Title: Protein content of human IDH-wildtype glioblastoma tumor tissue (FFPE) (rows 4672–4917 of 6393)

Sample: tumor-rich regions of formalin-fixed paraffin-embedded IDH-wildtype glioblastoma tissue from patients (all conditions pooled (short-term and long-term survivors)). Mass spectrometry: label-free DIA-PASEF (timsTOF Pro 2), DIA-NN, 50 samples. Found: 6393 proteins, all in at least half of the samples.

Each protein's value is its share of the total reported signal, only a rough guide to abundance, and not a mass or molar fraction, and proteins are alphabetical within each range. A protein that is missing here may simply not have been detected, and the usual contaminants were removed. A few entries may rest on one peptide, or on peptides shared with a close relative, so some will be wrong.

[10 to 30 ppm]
- ABCA2 [Q9BZC7]
- ABCA8 [O94911]
- ABCC3 [O15438]
- ACSL4 [O60488]
- ADCY8 [P40145]
- ADNP [Q9H2P0]
- AHCTF1 [Q8WYP5]
- AHDC1 [Q5TGY3]
- AKAP9 [Q99996]
- ALG11 [Q2TAA5]
- ALKBH5 [Q6P6C2]
- AMFR [Q9UKV5]
- ANTXR1 [Q9H6X2]
- APAF1 [O14727]
- APBB1 [O00213]
- APOC1 [P02654]
- APOM [O95445]
- ARFGEF2 [Q9Y6D5]
- ARHGEF10L [Q9HCE6]
- ARHGEF17 [Q96PE2]
- ARIH1 [Q9Y4X5]
- ARIH2 [O95376]
- ARRB1 [P49407]
- ASCC1 [Q8N9N2]
- ATAD1 [Q8NBU5]
- ATG16L1 [Q676U5]
- ATP2C1 [P98194]
- BTBD17 [A6NE02]
- C11orf73
- C16orf70
- C19orf52
- C1orf122 [Q6ZSJ8]
- C4orf27
- CA13 [Q8N1Q1]
- CA14 [Q9ULX7]
- CAMSAP1 [Q5T5Y3]
- CASKIN1 [Q8WXD9]
- CD38 [P28907]
- CD58 [P19256]
- CD81 [P60033]
- CD97
- CDC34 [P49427]
- CDK1 [P06493]
- CDK14 [O94921]
- CEACAM6 [P40199]
- CEP250 [Q9BV73]
- CHD2 [O14647]
- CHST6 [Q9GZX3]
- CLDN11 [O75508]
- CNOT10 [Q9H9A5]
- CNTN2 [Q02246]
- COMMD7 [Q86VX2]
- CRTC2 [Q53ET0]
- CRTC3 [Q6UUV7]
- CSTF2T [Q9H0L4]
- CTH [P32929]
- CTTNBP2 [Q8WZ74]
- CYP2S1 [Q96SQ9]
- CYTH4 [Q9UIA0]
- DDX39A [O00148]
- DGKQ [P52824]
- DHRS3 [O75911]
- DHX16 [O60231]
- DHX29 [Q7Z478]
- DIAPH2 [O60879]
- DIMT1 [Q9UNQ2]
- DIRAS2 [Q96HU8]
- DKK3 [Q9UBP4]
- DMXL1 [Q9Y485]
- DNTTIP2 [Q5QJE6]
- DSP [P15924]
- EFHD1 [Q9BUP0]
- EHBP1L1 [Q8N3D4]
- EIF4E2 [O60573]
- EMC9 [Q9Y3B6]
- EP400 [Q96L91]
- EPB41L5 [Q9HCM4]
- EPHB2 [P29323]
- FAH [P16930]
- FAHD1 [Q6P587]
- FBXL8 [Q96CD0]
- FBXO30 [Q8TB52]
- FBXO41 [Q8TF61]
- FCGR1A [P12314]
- FDX1L
- FETUB [Q9UGM5]
- FIG4 [Q92562]
- FSD1L [Q9BXM9]
- FUCA2 [Q9BTY2]
- FUT8 [Q9BYC5]
- GADD45GIP1 [Q8TAE8]
- GCSH [P23434]
- GFM2 [Q969S9]
- GMIP [Q9P107]
- GOLGA4 [Q13439]
- GRB10 [Q13322]
- GUCY1A2 [P33402]
- HEPACAM2 [A8MVW5]
- HERC4 [Q5GLZ8]
- HLCS [P50747]
- HMGN5 [P82970]
- HPCA [P84074]
- IFRD2 [Q12894]
- IPO11 [Q9UI26]
- ITGAL [P20701]
- JAGN1 [Q8N5M9]
- KANK1 [Q14678]
- LARP4 [Q71RC2]
- LDHD [Q86WU2]
- LMOD1 [P29536]
- LRRFIP2 [Q9Y608]
- MEGF8 [Q7Z7M0]
- MLST8 [Q9BVC4]
- MPP5
- MPZL1 [O95297]
- MRPL18 [Q9H0U6]
- MRPL2 [Q5T653]
- MRPL28 [Q13084]
- MRPL55 [Q7Z7F7]
- MRPL9 [Q9BYD2]
- MRPS17 [Q9Y2R5]
- MTMR10 [Q9NXD2]
- MTMR12 [Q9C0I1]
- MVK [Q03426]
- NAA30 [Q147X3]
- NCAPD2 [Q15021]
- NDUFA1 [O15239]
- NEK5 [Q6P3R8]
- NELFCD [Q8IXH7]
- NINJ2 [Q9NZG7]
- NLGN2 [Q8NFZ4]
- NME7 [Q9Y5B8]
- NOL9 [Q5SY16]
- NOS1AP [O75052]
- NOTCH1 [P46531]
- NOTCH2 [Q04721]
- NPC1 [O15118]
- NUDT1 [P36639]
- OSCP1 [Q8WVF1]
- P2RY1 [P47900]
- PALMD [Q9NP74]
- PCNT [O95613]
- PDCD11 [Q14690]
- PDZD11 [Q5EBL8]
- PEX6 [Q13608]
- PIGG [Q5H8A4]
- PKP4 [Q99569]
- PLA2G16
- POLG [P54098]
- POLR1A [O95602]
- POLR3F [Q9H1D9]
- POP7 [O75817]
- PPP1R14B [Q96C90]
- PRKAR1B [P31321]
- PRKD1 [Q15139]
- PRNP
- PROCR [Q9UNN8]
- PSD2 [Q9BQI7]
- PTPN13 [Q12923]
- PTTG1IP [P53801]
- PWP2 [Q15269]
- RAP1GAP2 [Q684P5]
- RAPH1 [Q70E73]
- RBBP5 [Q15291]
- RBM15B [Q8NDT2]
- RBM28 [Q9NW13]
- REEP6 [Q96HR9]
- RFC2 [P35250]
- RGS19 [P49795]
- RGS6 [P49758]
- RHPN2 [Q8IUC4]
- RNF14 [Q9UBS8]
- RNF185 [Q96GF1]
- RNF41 [Q9H4P4]
- ROBO2 [Q9HCK4]
- RPL22L1 [Q6P5R6]
- RPS19BP1 [Q86WX3]
- RPS6KB1 [P23443]
- SAMD9L [Q8IVG5]
- SAP30BP [Q9UHR5]
- SCPEP1 [Q9HB40]
- SERPINE2 [P07093]
- SETD3 [Q86TU7]
- SGTB [Q96EQ0]
- SH3BP4 [Q9P0V3]
- SH3GL3 [Q99963]
- SHISA4 [Q96DD7]
- SLAIN2 [Q9P270]
- SLC25A17 [O43808]
- SLC29A1 [Q99808]
- SLC32A1 [Q9H598]
- SLC39A11 [Q8N1S5]
- SLC4A7 [Q9Y6M7]
- SLMAP [Q14BN4]
- SMC4 [Q9NTJ3]
- SNX7 [Q9UNH6]
- SP100 [P23497]
- SPG11 [Q96JI7]
- SPRYD7 [Q5W111]
- SRCAP [Q6ZRS2]
- STK11IP [Q8N1F8]
- STON2 [Q8WXE9]
- STRBP [Q96SI9]
- SUGP1 [Q8IWZ8]
- SUPT4H1 [P63272]
- SYN3 [O14994]
- SYNE3 [Q6ZMZ3]
- TANGO2 [Q6ICL3]
- TAOK2 [Q9UL54]
- TBC1D1 [Q86TI0]
- TBC1D7 [Q9P0N9]
- TGFBRAP1 [Q8WUH2]
- THNSL1 [Q8IYQ7]
- THOC5 [Q13769]
- TM9SF1 [O15321]
- TMEM230 [Q96A57]
- TOMM20 [Q15388]
- TOR2A
- TPBG [Q13641]
- TRIM4 [Q9C037]
- TRIP11 [Q15643]
- TTC21B [Q7Z4L5]
- TTYH3 [Q9C0H2]
- TUBAL3 [A6NHL2]
- TXNDC15 [Q96J42]
- UBAC2 [Q8NBM4]
- UBASH3B [Q8TF42]
- UBR3 [Q6ZT12]
- URB2 [Q14146]
- USP32 [Q8NFA0]
- USP40 [Q9NVE5]
- UTP18 [Q9Y5J1]
- VRK3 [Q8IV63]
- VTI1A [Q96AJ9]
- WASF3 [Q9UPY6]
- WDR19 [Q8NEZ3]
- WDR24 [Q96S15]
- WDR3 [Q9UNX4]
- WDR92
- YIF1A [O95070]
- YIPF3 [Q9GZM5]
- YTHDF2 [Q9Y5A9]
- ZBTB8OS [Q8IWT0]
- ZC3H4 [Q9UPT8]
- ZSCAN18 [Q8TBC5]
- ZYG11B [Q9C0D3]